## bcs1l – Mitochondrial chaperone BCS1 in Danio rerio [Q7ZV60]

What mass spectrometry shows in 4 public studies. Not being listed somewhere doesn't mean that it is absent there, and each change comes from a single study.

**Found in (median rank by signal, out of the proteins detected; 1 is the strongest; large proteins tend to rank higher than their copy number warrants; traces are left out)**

- sperm: no. 2400 of 4700 (1 study)
- ventricle: no. 2500 of 5000 (1 study)
- atrium: no. 2700 of 5300 (1 study)
- PAC2 cells: no. 4300 of 6400 (1 study)
- embryo: no. 5100 of 7700 (1 study)